## Uncharacterized N-acetyltransferase YoaA (yoaA) in Bacillus subtilis

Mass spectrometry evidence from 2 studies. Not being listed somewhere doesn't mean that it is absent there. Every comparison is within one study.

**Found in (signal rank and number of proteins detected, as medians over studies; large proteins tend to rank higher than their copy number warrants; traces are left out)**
  spores and germinating cells; no. 950 of 1500 (1 study)
  pellicle biofilm; no. 1500 of 2500 (1 study)

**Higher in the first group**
  pellicle biofilm of Bacillus subtilis NCIB 3610; 20 h vs 8 h of biofilm growth: 2.1× (n=3)
  pellicle biofilm of Bacillus subtilis NCIB 3610; 32 h vs 8 h of biofilm growth: 2.3× (n=3)